Glycine max LOC548028 – 3-oxoacyl-[acyl-carrier-protein] synthase I, chloroplastic

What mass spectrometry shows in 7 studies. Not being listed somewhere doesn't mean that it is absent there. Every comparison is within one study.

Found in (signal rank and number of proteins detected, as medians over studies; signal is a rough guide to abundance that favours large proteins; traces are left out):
- alternative protein food | #710 of 4300 (1 study)
- radicle | #620 of 3100 (1 study)
- root | #920 of 5500 (1 study)
- seed | #880 of 3500 (1 study)
- tofu | #580 of 1300 (1 study)
- leaf | #780 of 1800 (2 studies, 540 to 1000)